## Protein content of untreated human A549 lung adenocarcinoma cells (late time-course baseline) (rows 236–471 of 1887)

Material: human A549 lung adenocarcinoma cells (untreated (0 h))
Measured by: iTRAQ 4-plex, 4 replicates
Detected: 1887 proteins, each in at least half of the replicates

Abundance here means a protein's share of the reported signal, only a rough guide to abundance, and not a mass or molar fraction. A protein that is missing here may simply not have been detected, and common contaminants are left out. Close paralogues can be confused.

RPS13 (Small ribosomal subunit protein uS15): 0.1%; AKR1C3 (Aldo-keto reductase family 1 member C3): 0.1%; GDI2 (Rab GDP dissociation inhibitor beta): 0.1%; RBM14 (RNA-binding protein 14): 0.1%; RDX (Radixin): 0.1%; YWHAG (14-3-3 protein gamma): 0.1%; RPL18 (Large ribosomal subunit protein eL18): 0.1%; CALM3/CALM2/CALM1 (Calmodulin-3): 0.1%; CTNNA1 (Catenin alpha-1): 0.1%; LUC7L2 (Putative RNA-binding protein Luc7-like 2): 0.1%; RPSA/RPSA2 (Small ribosomal subunit protein uS2): 0.1%; TPR (Nucleoprotein TPR): 0.1%; CAP1 (Adenylyl cyclase-associated protein 1): 0.1%; HNRNPA3 (Heterogeneous nuclear ribonucleoprotein A3): 0.1%; FUBP1 (Far upstream element-binding protein 1): 0.1%; CNN2 (Calponin-2): 0.1%; CORO1C (Coronin-1C): 0.1%; EEF1B2 (Elongation factor 1-beta): 0.099%; HINT1 (Adenosine 5'-monophosphoramidase HINT1): 0.098%; SLC25A5 (ADP/ATP translocase 2): 0.098%; RPL11 (Large ribosomal subunit protein uL5): 0.098%; CACYBP (Calcyclin-binding protein): 0.098%; EIF4A1/EIF4A2 (Eukaryotic initiation factor 4A-I): 0.098%.
ASPH (Aspartyl/asparaginyl beta-hydroxylase): 0.097%; DDX3X/DDX3Y (ATP-dependent RNA helicase DDX3X): 0.097%; MAPRE1 (Microtubule-associated protein RP/EB family member 1): 0.096%; MVP (Major vault protein): 0.095%; GSTP1 (Glutathione S-transferase P): 0.095%; EIF3A (Eukaryotic translation initiation factor 3 subunit A): 0.095%; TXNDC5 (Thioredoxin domain-containing protein 5): 0.094%; RPS14 (Small ribosomal subunit protein uS11): 0.094%; SSB (Lupus La protein): 0.094%; NPEPPS (Puromycin-sensitive aminopeptidase): 0.093%; KYNU (Kynureninase): 0.093%; FKBP3 (Peptidyl-prolyl cis-trans isomerase FKBP3): 0.092%; CAND1 (Cullin-associated NEDD8-dissociated protein 1): 0.092%; PSMC6 (26S proteasome regulatory subunit 10B): 0.09%; CLTA (Clathrin light chain A): 0.09%; SRSF3 (Serine/arginine-rich splicing factor 3): 0.09%; PTGES3 (Prostaglandin E synthase 3): 0.089%; H2AZ2/H2AZ1 (Histone H2A.V): 0.089%; MAT2A (S-adenosylmethionine synthase isoform type-2): 0.088%; TPT1 (Translationally-controlled tumor protein): 0.088%; HNRNPR (Heterogeneous nuclear ribonucleoprotein R): 0.088%; TMPO (Lamina-associated polypeptide 2, isoform alpha): 0.087%; IDH1 (Isocitrate dehydrogenase [NADP] cytoplasmic): 0.087%.
ATP5F1B (ATP synthase F(1) complex subunit beta, mitochondrial): 0.087%; PAICS (Bifunctional phosphoribosylaminoimidazole carboxylase/phosphoribosylaminoimidazole succinocarboxamide synthetase): 0.087%; KIF5B (Kinesin-1 heavy chain): 0.087%; ETFB (Electron transfer flavoprotein subunit beta): 0.087%; RPL7 (Large ribosomal subunit protein uL30): 0.087%; MRPL12 (Large ribosomal subunit protein bL12m): 0.086%; PSME2 (Proteasome activator complex subunit 2): 0.086%; DDX21 (Nucleolar RNA helicase 2): 0.086%; ATP1A1/ATP1A3 (Sodium/potassium-transporting ATPase subunit alpha-1): 0.086%; S100A10 (Protein S100-A10): 0.086%; TRIM28 (Transcription intermediary factor 1-beta): 0.086%; CAV1 (Caveolin-1): 0.085%; TRAP1 (Heat shock protein 75 kDa, mitochondrial): 0.085%; GSPT1 (Eukaryotic peptide chain release factor GTP-binding subunit ERF3A): 0.085%; CAPRIN1 (Caprin-1): 0.085%; GANAB (Neutral alpha-glucosidase AB): 0.085%; PPP1CA (Serine/threonine-protein phosphatase PP1-alpha catalytic subunit): 0.084%; ACAT1 (Acetyl-CoA acetyltransferase, mitochondrial): 0.084%; SQOR (Sulfide:quinone oxidoreductase, mitochondrial): 0.083%; ILF3 (Interleukin enhancer-binding factor 3): 0.083%; PSMD2 (26S proteasome non-ATPase regulatory subunit 2): 0.083%; RUVBL1 (RuvB-like 1): 0.082%; CBR1 (Carbonyl reductase [NADPH] 1): 0.082%.
EEF1D (Elongation factor 1-delta): 0.082%; CHCHD3 (MICOS complex subunit MIC19): 0.082%; SF3A1 (Splicing factor 3A subunit 1): 0.082%; RPS23 (Small ribosomal subunit protein uS12): 0.081%; AP2B1 (AP-2 complex subunit beta): 0.081%; FKBP4 (Peptidyl-prolyl cis-trans isomerase FKBP4): 0.081%; CCT6A (T-complex protein 1 subunit zeta): 0.08%; PSMC2 (26S proteasome regulatory subunit 7): 0.079%; RCN1 (Reticulocalbin-1): 0.079%; RPS27A/UBB/UBC (Ubiquitin-ribosomal protein eS31 fusion protein): 0.079%; G3BP1 (Ras GTPase-activating protein-binding protein 1): 0.079%; PDLIM1 (PDZ and LIM domain protein 1): 0.079%; TXNRD1 (Thioredoxin reductase 1, cytoplasmic): 0.078%; EIF4H (Eukaryotic translation initiation factor 4H): 0.078%; MYL6 (Myosin light polypeptide 6): 0.078%; NONO (Non-POU domain-containing octamer-binding protein): 0.077%; EIF3C/EIF3CL (Eukaryotic translation initiation factor 3 subunit C): 0.077%; RPS17 (Small ribosomal subunit protein eS17): 0.077%; HNRNPA0 (Heterogeneous nuclear ribonucleoprotein A0): 0.077%; CAPZA1 (F-actin-capping protein subunit alpha-1): 0.077%; PSMA1 (Proteasome subunit alpha type-1): 0.076%; RPL10A (Large ribosomal subunit protein uL1): 0.076%; TPM3 (Tropomyosin alpha-3 chain): 0.075%.
CLIC1 (Chloride intracellular channel protein 1): 0.074%; ST13/ST13P4/ST13P5 (Hsc70-interacting protein): 0.074%; EFTUD2 (116 kDa U5 small nuclear ribonucleoprotein component): 0.074%; HNRNPUL1 (Heterogeneous nuclear ribonucleoprotein U-like protein 1): 0.074%; UBE2N/UBE2NL (Ubiquitin-conjugating enzyme E2 N): 0.074%; RAB1A (Ras-related protein Rab-1A): 0.074%; STOML2 (Stomatin-like protein 2, mitochondrial): 0.074%; SET/SETSIP (Protein SET): 0.073%; RPS10 (Small ribosomal subunit protein eS10): 0.073%; PEBP1 (Phosphatidylethanolamine-binding protein 1): 0.073%; ATIC (Bifunctional purine biosynthesis protein ATIC): 0.073%; PSMC1 (26S proteasome regulatory subunit 4): 0.073%; ITGA3 (Integrin alpha-3): 0.073%; NAMPT (Nicotinamide phosphoribosyltransferase): 0.073%; GCN1 (Stalled ribosome sensor GCN1): 0.073%; GLUD1/GLUD2 (Glutamate dehydrogenase 1, mitochondrial): 0.073%; S100A6 (Protein S100-A6): 0.072%; CD44 (CD44 antigen): 0.072%; VDAC2 (Non-selective voltage-gated ion channel VDAC2): 0.072%; FABP5 (Fatty acid-binding protein 5): 0.072%; HNRNPAB (Heterogeneous nuclear ribonucleoprotein A/B): 0.072%; UQCRC2 (Cytochrome b-c1 complex subunit 2, mitochondrial): 0.072%; SUMO2 (Small ubiquitin-related modifier 2): 0.071%.
EIF4B (Eukaryotic translation initiation factor 4B): 0.071%; RPL27A (Large ribosomal subunit protein uL15): 0.071%; KHDRBS1 (KH domain-containing, RNA-binding, signal transduction-associated protein 1): 0.071%; SEPTIN9 (Septin-9): 0.071%; PCBP2 (Poly(rC)-binding protein 2): 0.07%; CAPZB (F-actin-capping protein subunit beta): 0.07%; RPL34 (Large ribosomal subunit protein eL34): 0.07%; SF3B1 (Splicing factor 3B subunit 1): 0.07%; FBL (rRNA 2'-O-methyltransferase fibrillarin): 0.07%; PFAS (Phosphoribosylformylglycinamidine synthase): 0.07%; MARS1 (Methionine--tRNA ligase, cytoplasmic): 0.069%; UQCRC1 (Cytochrome b-c1 complex subunit 1, mitochondrial): 0.069%; ATP5PD (ATP synthase peripheral stalk subunit d, mitochondrial): 0.069%; EIF4A3 (Eukaryotic initiation factor 4A-III): 0.069%; NUDC (Nuclear migration protein nudC): 0.069%; ACADVL (Very long-chain specific acyl-CoA dehydrogenase, mitochondrial): 0.068%; ANXA6 (Annexin A6): 0.068%; RPL8 (Large ribosomal subunit protein uL2): 0.068%; NDUFA4 (Cytochrome c oxidase subunit NDUFA4): 0.067%; EIF3I (Eukaryotic translation initiation factor 3 subunit I): 0.067%; TGFBI (Transforming growth factor-beta-induced protein ig-h3): 0.067%; ATP5PO (ATP synthase peripheral stalk subunit OSCP, mitochondrial): 0.066%; LTA4H (Leukotriene A-4 hydrolase): 0.066%.
RUVBL2 (RuvB-like 2): 0.066%; PSMA3 (Proteasome subunit alpha type-3): 0.066%; TNPO1 (Transportin-1): 0.066%; SNRPA (U1 small nuclear ribonucleoprotein A): 0.066%; GLS (Glutaminase kidney isoform, mitochondrial): 0.065%; GMPS (GMP synthase [glutamine-hydrolyzing]): 0.065%; PDCD5 (Programmed cell death protein 5): 0.065%; ABCE1 (ATP-binding cassette sub-family E member 1): 0.065%; CDC42 (Cell division control protein 42 homolog): 0.065%; EIF3B (Eukaryotic translation initiation factor 3 subunit B): 0.064%; AIFM1 (Apoptosis-inducing factor 1, mitochondrial): 0.064%; RAB10 (Ras-related protein Rab-10): 0.064%; SF3B2 (Splicing factor 3B subunit 2): 0.064%; HNRNPF (Heterogeneous nuclear ribonucleoprotein F): 0.064%; TIMM50 (Mitochondrial import inner membrane translocase subunit TIM50): 0.064%; ITGAV (Integrin alpha-V): 0.063%; SRSF6 (Serine/arginine-rich splicing factor 6): 0.063%; AKR1D1 (Aldo-keto reductase family 1 member D1): 0.063%; SF3B3 (Splicing factor 3B subunit 3): 0.063%; BASP1 (Brain acid soluble protein 1): 0.063%; HDLBP (Vigilin): 0.062%; DLD (Dihydrolipoyl dehydrogenase, mitochondrial): 0.062%; RPL21 (Large ribosomal subunit protein eL21): 0.062%.
MACROH2A1 (Core histone macro-H2A.1): 0.062%; ARCN1 (Coatomer subunit delta): 0.061%; MYL12A/MYL12B (Myosin regulatory light chain 12A): 0.061%; ZYX (Zyxin): 0.061%; ALCAM (CD166 antigen): 0.061%; RPL14 (Large ribosomal subunit protein eL14): 0.061%; CALU (Calumenin): 0.061%; CAST (Calpastatin): 0.06%; RPL31 (Large ribosomal subunit protein eL31): 0.06%; PSMC4 (26S proteasome regulatory subunit 6B): 0.06%; SUPT16H (FACT complex subunit SPT16): 0.06%; HMGN1 (Non-histone chromosomal protein HMG-14): 0.06%; SEPTIN7 (Septin-7): 0.06%; YWHAB (14-3-3 protein beta/alpha): 0.06%; SNRNP200 (U5 small nuclear ribonucleoprotein 200 kDa helicase): 0.06%; JPT2 (Jupiter microtubule associated homolog 2): 0.06%; SKP1 (S-phase kinase-associated protein 1): 0.06%; H2AC6/H2AC25/H2AC4 (Histone H2A type 1-C): 0.06%; TRIM25 (E3 ubiquitin/ISG15 ligase TRIM25): 0.06%; CHORDC1 (Cysteine and histidine-rich domain-containing protein 1): 0.059%; CALD1 (Caldesmon): 0.059%; TCOF1 (Treacle protein): 0.059%; HMGA1 (High mobility group protein HMG-I/HMG-Y): 0.059%.
GNB1 (Guanine nucleotide-binding protein G(I)/G(S)/G(T) subunit beta-1): 0.058%; USP5 (Ubiquitin carboxyl-terminal hydrolase 5): 0.058%; ECHS1 (Enoyl-CoA hydratase, mitochondrial): 0.058%; H2BC21/H2BC3/H2BC17/… (Histone H2B type 2-E): 0.057%; EIF2S2 (Eukaryotic translation initiation factor 2 subunit 2): 0.057%; PSMD11 (26S proteasome non-ATPase regulatory subunit 11): 0.056%; TPM2 (Tropomyosin beta chain): 0.056%; H1-2 (Histone H1.2): 0.056%; LMNB2 (Lamin-B2): 0.056%; APMAP (Adipocyte plasma membrane-associated protein): 0.055%; YARS1 (Tyrosine--tRNA ligase, cytoplasmic): 0.055%; EIF3L (Eukaryotic translation initiation factor 3 subunit L): 0.055%; FUS (RNA-binding protein FUS): 0.055%; SRSF7 (Serine/arginine-rich splicing factor 7): 0.055%; ALDH3A2 (Aldehyde dehydrogenase family 3 member A2): 0.055%; AHSA1 (Activator of 90 kDa heat shock protein ATPase homolog 1): 0.054%; MCM7 (DNA replication licensing factor MCM7): 0.054%; NNMT (Nicotinamide N-methyltransferase): 0.054%; RPS15 (Small ribosomal subunit protein uS19): 0.054%; BCAP31 (B-cell receptor-associated protein 31): 0.054%; SNU13 (NHP2-like protein 1): 0.053%; SHMT2 (Serine hydroxymethyltransferase, mitochondrial): 0.053%; CAPNS1 (Calpain small subunit 1): 0.053%.
TARS1 (Threonine--tRNA ligase 1, cytoplasmic): 0.053%; ILF2 (Interleukin enhancer-binding factor 2): 0.052%; VPS35 (Vacuolar protein sorting-associated protein 35): 0.052%; CTNND1 (Catenin delta-1): 0.052%; HP1BP3 (Heterochromatin protein 1-binding protein 3): 0.052%; TPD52L2 (Tumor protein D54): 0.052%; RPL19 (Large ribosomal subunit protein eL19): 0.052%; RTRAF (RNA transcription, translation and transport factor protein): 0.051%; SSRP1 (FACT complex subunit SSRP1): 0.051%; PDLIM7 (PDZ and LIM domain protein 7): 0.051%; RAC1/RAC3/RAC2 (Ras-related C3 botulinum toxin substrate 1): 0.051%; RPL37 (Large ribosomal subunit protein eL37): 0.051%; DDX17 (Probable ATP-dependent RNA helicase DDX17): 0.051%; CPNE3 (Copine-3): 0.051%; GLOD4 (Glyoxalase domain-containing protein 4): 0.051%; PSMC5 (26S proteasome regulatory subunit 8): 0.051%; SNRNP70 (U1 small nuclear ribonucleoprotein 70 kDa): 0.05%; GSR (Glutathione reductase, mitochondrial): 0.05%; SFN (14-3-3 protein sigma): 0.05%; C1QBP (Complement component 1 Q subcomponent-binding protein, mitochondrial): 0.05%; ARPC1B (Actin-related protein 2/3 complex subunit 1B): 0.05%; EIF2S1 (Eukaryotic translation initiation factor 2 subunit 1): 0.049%; SRRM2 (Serine/arginine repetitive matrix protein 2): 0.049%.
ELAVL1 (ELAV-like protein 1): 0.049%; RHOC (Rho-related GTP-binding protein RhoC): 0.049%; RPL23 (Large ribosomal subunit protein uL14): 0.049%; GART (Trifunctional purine biosynthetic protein adenosine-3): 0.049%; HMGB2 (High mobility group protein B2): 0.048%; NACA (Nascent polypeptide-associated complex subunit alpha, muscle-specific form): 0.048%.